# RNA helicase aquarius (Aqr), Rattus norvegicus

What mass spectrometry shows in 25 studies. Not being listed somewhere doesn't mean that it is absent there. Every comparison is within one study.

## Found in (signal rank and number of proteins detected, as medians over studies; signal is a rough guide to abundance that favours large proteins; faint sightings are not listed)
* heart primordium — no. 870 of 7200 (1 study)
* R28 cells — no. 690 of 4200 (1 study)
* primitive heart tube — no. 1200 of 7100 (1 study)
* INS-1E cells — no. 1800 of 10000 (1 study)
* INS-1 cells — no. 1300 of 5000 (1 study)
* thymus — no. 1200 of 3800 (1 study)
* astrocytes — no. 1300 of 3700 (1 study)
* RCS cells — no. 1300 of 3400 (1 study)
* ovary — no. 1200 of 2400 (1 study)
* cerebellum molecular layer — no. 2100 of 5100 (1 study)
* liver — no. 2000 of 4100 (1 study)
* glomerulus — no. 2800 of 6200 (1 study)
* cerebellar white matter — no. 2600 of 4900 (1 study)
* atrial cardiomyocytes — no. 2500 of 4400 (1 study)
* kidney — no. 3100 of 6500 (2 studies, 2900 to 3300)
* NR8383 cells — no. 3000 of 6000 (1 study)
* lung — no. 3400 of 7600 (2 studies, 2500 to 4300)
* testis — no. 2900 of 5600 (1 study)
* bone marrow mesenchymal stromal cells — no. 3700 of 7300 (1 study)
* neurointermediate lobe of pituitary — no. 3700 of 7400 (2 studies, 3000 to 4400)
* heart — no. 3500 of 6700 (1 study)
* cardiomyocytes — no. 3200 of 5500 (1 study)
* kidney tubules — no. 3500 of 5900 (1 study)
* cultured neuronal cells — no. 4300 of 6300 (1 study)
* hippocampus — no. 5100 of 8500 (2 studies, 5000 to 5100)

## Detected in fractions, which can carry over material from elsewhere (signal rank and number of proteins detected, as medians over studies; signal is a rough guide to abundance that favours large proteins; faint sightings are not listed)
* INS-1E cells, nucleus — no. 760 of 9300 (1 study)
* INS-1E cells, membranes — no. 1100 of 9300 (1 study)
* L6 myoblasts, membranes — no. 1700 of 6200 (1 study)

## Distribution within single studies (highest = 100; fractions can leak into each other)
* fractions of INS-1E cells: nucleus 100, membranes 39, whole 21, cytoplasm 5

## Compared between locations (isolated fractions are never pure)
* cytoplasm vs total lysate [Rattus norvegicus INS-1E cells]: 5.9-fold lower (n=3)
* nucleus vs total lysate [Rattus norvegicus INS-1E cells]: 4.2-fold higher (n=3)